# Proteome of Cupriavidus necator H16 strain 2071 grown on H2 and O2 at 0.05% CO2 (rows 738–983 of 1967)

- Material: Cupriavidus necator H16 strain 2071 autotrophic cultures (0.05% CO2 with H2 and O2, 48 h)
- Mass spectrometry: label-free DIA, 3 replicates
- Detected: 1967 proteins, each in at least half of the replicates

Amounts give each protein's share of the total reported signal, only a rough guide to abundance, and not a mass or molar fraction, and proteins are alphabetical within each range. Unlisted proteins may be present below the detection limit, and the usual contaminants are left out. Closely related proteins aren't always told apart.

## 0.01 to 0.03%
Putative enoyl-CoA hydratase/isomerase (abmC); Acetyl-coenzyme A carboxylase carboxyl transferase subunit beta (accD); Cation/multidrug efflux system, mebrane-fusion component (acrA6); Efflux pump membrane transporter (acrB6); Cation/multidrug efflux pump (acrB8); AMP nucleosidase (amn); Acetylornithine deacetylase (argE1); Chorismate synthase (aroC); Phospho-2-dehydro-3-deoxyheptonate aldolase (aroG2); Putative acetylserotonin O-methyltransferase (asmT); Predicted L-carnitine dehydratase/alpha-methylacyl-CoA racemase (caiB); Flp pilus assembly protein CpaB (cpaB3); 3-Hydroxybutyryl-CoA dehydratase (crt); Bd-type quinol oxidase subunit II (cydA1); Sulfate adenylyltransferase subunit 2 (cysD); D-amino-acid dehydrogenase (dadA6); ATP-dependent RNA helicase (dbpA); D-alanine--D-alanine ligase (ddl); D-erythronate dehydrogenase (denD); Coenzyme A biosynthesis bifunctional protein CoaBC (dfp); Replicative DNA helicase (dnaB); ABC-type transporter, duplicated ATPase domains:PepT family (dppD1).
1-deoxy-D-xylulose 5-phosphate reductoisomerase (dxr); Probable GTP-binding protein EngB (engB); GTPase Era (era); Tol-Pal system protein TolQ (exbB2); 3-hydroxyacyl-[acyl-carrier-protein] dehydratase FabZ (fabZ); Fumarate hydratase class II (fumC); Ferric uptake regulation protein (fur); Glutathione hydrolase proenzyme (ggt2b); Glucokinase (glk); Glycerol kinase (glpK); Glycine--tRNA ligase alpha subunit (glyQ); Guanylate kinase (gmk); Protein GrpE (grpE); General secretion pathway protein D (gspD); Site-specific DNA-methyltransferase (adenine-specific) (H16_A0004); 5-Methylcytosine-specific restriction enzyme B (H16_A0008); CHAD domain-containing protein (H16_A0104); Trans-aconitate 6-methyltransferase (H16_A0107); Cell division protein ftsN (H16_A0160); Phosphoglycolate phosphatase (H16_A0174); Glutathione S-transferase (H16_A0176); Predicted esterase of the alpha-beta hydrolase superfamily (H16_A0225).
Soluble lytic murein transglycosylase (H16_A0250); ABC-type transporter, periplasmic component: HAAT family (H16_A0289); Putative fumarylacetoacetat hydroxylase (H16_A0361); Nucleotide-binding protein H16_A0381 (H16_A0381); Glucoamylase (H16_A0429); Predicted phosphotransferase to Ser/Thr protein kinases (H16_A0510); Uncharacterized protein conserved in bacteria (H16_A0537); ABC-type transporter, periplasmic component: PAAT family (H16_A0772); ABC-type transporter, ATPase and permease components: Prot2E family (H16_A0776); GGDEF family protein (H16_A0969); Transcriptional regulator, ArsR-family (H16_A0976); Membrane protein (H16_A0993); DUF4136 domain-containing protein (H16_A1001); Periplasmic molybdate-binding protein/domain (H16_A1020); Putative lipoprotein (H16_A1042); Zinc-carboxypeptidase (H16_A1107); Putative amino-acid acetyltransferase (H16_A1117); Predicted proteasome-type protease (H16_A1183); Ferredoxin--NADP reductase 1 (H16_A1199); CBS domain-containing protein (H16_A1314); Exonuclease III (H16_A1368); Iron-sulfur cluster-binding protein (H16_A1391).
ABC-type transporter, ATPase component (H16_A1397); Short chain dehydrogenase (H16_A1531); Hypothetical membrane spanning protein (H16_A1592); Molecular chaperone (H16_A1624); DUF2760 domain-containing protein (H16_A1625); Predicted acyl dehydratase (H16_A1714); UPF0173 metal-dependent hydrolase H16_A2129 (H16_A2129); Universal stress protein, UspA family (H16_A2161); Putative 4-hydroxy-4-methyl-2-oxoglutarate aldolase (H16_A2230); ABC-type transporter, periplasmic component (H16_A2257); Glutaminase-asparaginase (Amidohydrolase) (H16_A2280); Probable enoyl-CoA hydratase (H16_A2291); Pseudouridine synthase (H16_A2309); Probable Fe(2+)-trafficking protein (H16_A2344); NADPH:quinone oxidoreductase (H16_A2377); Thioredoxin (H16_A2394); Glycerol-3-phosphate dehydrogenase (H16_A2508); Hypothetical membrane associated protein (H16_A2637); Probable extra-cytoplasmic solute receptor (H16_A2772); Probable extra-cytoplasmic solute receptor (H16_A2779); Predicted acyl-CoA transferase/carnitine dehydratase (H16_A2783); Alkyl hydroperoxide reductase C (H16_A2819).
Nucleoside-diphosphate-sugar epimerase (H16_A2895); Nucleoside-diphosphate-sugar epimerase (H16_A2899); dTDP-4-dehydrorhamnose 3,5-epimerase (H16_A2906); DUF934 domain-containing protein (H16_A2998); ABC-type transporter, periplasmic component: HAAT family (H16_A3003); 3-Hydroxyisobutyrate dehydrogenase (H16_A3004); ABC-type transporter, periplasmic component (H16_A3022); Response regulator, NarL-family (H16_A3043); Nucleotide-binding protein H16_A3060 (H16_A3060); Polyisoprenoid-binding protein (H16_A3122); Glutathione S-transferase (H16_A3125); Predicted short chain dehydrogenase (H16_A3164); Outer membrane lipoprotein (H16_A3177); Outer membrane receptor, TonB dependent (H16_A3182); DUF2891 domain-containing protein (H16_A3300); Unassigned peptidase, M61 subfamily (Glycyl aminopeptidase) (H16_A3329); Aldehyde dehydrogenase (NAD(+)) (H16_A3345); Dienelactone hydrolase or related enzyme (H16_A3488); Long-chain-fatty-acid-CoA ligase (H16_A3514); NYN domain-containing protein (H16_A3546); Enoyl-CoA hydratase (H16_A3593); Cytochrome c555 (H16_A3614).
Putative glutamate--cysteine ligase 2 (H16_A3627); ABC-type transporter, ATPase component: HAAT family (H16_A3661); Putative peptidoglycan binding domain (H16_A3701); Transcriptional regulator, LysR-family (H16_A3705); Probable extra-cytoplasmic solute receptor (H16_B0053); Transcriptional regulator, GntR-family (H16_B0054); Metal-dependent hydrolase of the beta-lactamase superfamily (H16_B0067); Acyl-CoA synthetase (AMP-forming)/AMP-acid ligase II (H16_B0174); Dienelactone hydrolase or related enzyme (H16_B0175); Probable extra-cytoplasmic solute receptor (H16_B0512); Glutathione S-transferase (H16_B0571); DUF899 domain-containing protein (H16_B0610); Transcriptional regulator, LuxR-family (H16_B0754); Putative peptidase, M20A subfamily (H16_B1105); Superoxide dismutase (H16_B1110); Hydroxypyruvate/pyruvate aldolase (H16_B1180); 3-hydroxyisobutyrate dehydrogenase (H16_B1190); Acyl-CoA dehydrogenase (H16_B1192); S-formylglutathione hydrolase (H16_B1194); CBS domain protein (H16_B1216); Probable extra-cytoplasmic solute receptor (H16_B1280); YncE family protein (H16_B1303).
Predicted nucleoside-diphosphate-sugar epimerase (H16_B1406); Zn-dependent hydrolase or glyoxylase,metallo-beta-lactamase superfamily (H16_B1588); DUF3141 domain-containing protein (H16_B1632); 4-Amino-4-deoxy-L-arabinose transferase or related glycosyltransferase of PMT family (H16_B1637); Short chain dehydrogenase (H16_B1732); Bifunctional diguanylate cyclase/phosphodiesterase (H16_B2043); Lipoprotein (H16_B2232); AAA domain-containing protein (H16_B2391); Intracellular protease/amidase (H16_B2498); Penicillin G acylase (H16_B2499); Predicted oxidoreductase (H16_B2508); Uncharacterized NAD(FAD)-dependent dehydrogenase (hcaD); Uroporphyrinogen decarboxylase (hemE); Methylase of polypeptide chain release factors (hemK1); Imidazole glycerol phosphate synthase subunit HisH (hisH); Regulatory (hoxB); Uptake hydrogenase small subunit (hoxK); Hydrogenase expression/formation protein HoxQ (hoxQ); Hydrogenase expression/formation protein HoxV (hoxV); Histidine ammonia-lyase (hutH); Carbamoyltransferase HypF homolog (hypF1); Isocitrate lyase (iclB).
Elongation factor 4 (lepA); Signal peptidase I (lepB); D-malate dehydrogenase (decarboxylating) (leuB1); ABC-type transporter, ATPase component: HAAT family (livF1); ABC-type transporter, ATPase component: HAAT family (livF2); LPS-assembly lipoprotein LptE (lptE); Lipid-A-disaccharide synthase (lpxB); UDP-3-O-acylglucosamine N-acyltransferase (lpxD); L-threonine aldolase (ltaA); Diaminopimelate decarboxylase (lysA2); Methionine aminopeptidase (map); Cystathionine beta-lyase (metC); Methionine synthase (metH); Transcription-repair-coupling factor (mfd); 2-Oxopent-4-enoate hydratase (mhpD2); tRNA-2-methylthio-N(6)-dimethylallyladenosine synthase (miaB); Cell division topological specificity factor (minE); tRNA uridine 5-carboxymethylaminomethyl modification enzyme MnmG (mnmG); Molybdopterin molybdenumtransferase (moeA2); Molybdopterin biosynthesis protein (mog); Quinolinate synthase (nadA); L-aspartate oxidase (nadB).
Nicotinate-nucleotide diphosphorylase (carboxylating) (nadC); Glutamine-dependent NAD(+) synthetase (nadE); Periplasmic nitrate reductase (napA); Sensor protein (narX); Putative NADH dehydrogenase/NAD(P)H nitroreductase H16_A1142 (nfnB1); Iron-sulfur cluster repair protein YtfE (norA); Putative 2-nitropropane dioxygenase (nppD); Anaerobic class III ribonucleotide reductase (nrdD); Response regulator containing a Fis-type DNA-binding domain, NtrX (ntrX); NADH-quinone oxidoreductase subunit B (nuoB); NADH-quinone oxidoreductase subunit I (nuoI); NADH dehydrogenase chain L (nuoL); Transcription antitermination protein NusB (nusB); Organic hydroperoxide resistance protein (ohr); Glucans biosynthesis protein G (opgG); Replication initiation protein RepA (pA2); 3-methyl-2-oxobutanoate hydroxymethyltransferase (panB); Aspartate 1-decarboxylase (panD); ATPase involved in chromosome partitioning (parA2); Chromosome partitioning protein ParB (parB3); Pyridoxine 5'-phosphate synthase (pdxJ); Phosphoglycerate mutase 2 protein (pgam2).
Phosphoenolpyruvate-protein phosphotransferase (phbI); SAM-dependent methyltransferase (phcB); Pribosyltran domain-containing protein (PHG231); Putative 2-nitropropane dioxygenase (PHG258); Putative pterin-4-alpha-carbinolamine dehydratase (phhB); Response regulator, OmpR-family (phhR); ABC-type transporter, periplasmic component: PhnT family (phnD2); Type IV pilus assembly protein PilB (pilB); Type IV pilus biogenesis and competence protein PilQ (pilQ2); Type IV pilus twitching motility protein PilT (pilT); Type IV pilus twitching motility protein PilU (pilU); Peptide chain release factor 2 (prfB); Peptide chain release factor 3 (prfC); Gamma-glutamyl phosphate reductase (proA); Glutamate 5-kinase (proB); Phosphatidylserine decarboxylase proenzyme (psd); N5-carboxyaminoimidazole ribonucleotide synthase (purK); Orotidine 5'-phosphate decarboxylase (pyrF); 7-cyano-7-deazaguanine synthase (queC); ADP-heptose:LPS heptosyltransferase III (rfaF3); ATP-dependent helicase, superfamily II DNA and RNA helicase (rhlE2); Riboflavin synthase alpha chain (ribC).
Ribonuclease PH (rph); Large ribosomal subunit protein uL30 (rpmD); Large ribosomal subunit protein bL31B (rpmE2); Large ribosomal subunit protein bL32 (rpmF); DNA-directed RNA polymerase subunit omega (rpoZ); 16S rRNA uridine-516 pseudouridylate synthase (rsuA1); Protein translocase subunit SecY (secY); Selenide, water dikinase (selD); D-3-Phosphoglycerate dehydrogenase (serA1); D-3-phosphoglycerate dehydrogenase (serA4); Phosphoserine phosphatase (serB1); Phosphoserine phosphatase (serB2); 23S rRNA (guanosine-2'-O-)-methyltransferase RlmB (spoU); Inositol-1-monophosphatase (suhB); ABC-type transporter, ATPase component (tagH); Dinucleotide-utilizing enzyme involved in molybdopterin thiamine biosynthesis family 2 (thiF); Thiamine biosynthesis oxidoreductase (thiO); Homoserine kinase (thrB); Indole-3-glycerol phosphate synthase (trpC); Anthranilate phosphoribosyltransferase (trpD); Ubiquinone/menaquinone biosynthesis C-methyltransferase UbiE (ubiE); Ubiquinone biosynthesis protein UbiU (ubiU).
Ubiquinone biosynthesis protein UbiV (ubiV); sn-glycerol-3-phosphate import ATP-binding protein UgpC (ugpC); ATP-binding protein Uup (uup); Glycosyltransferase involved in cell wall biogenesis (wcaA).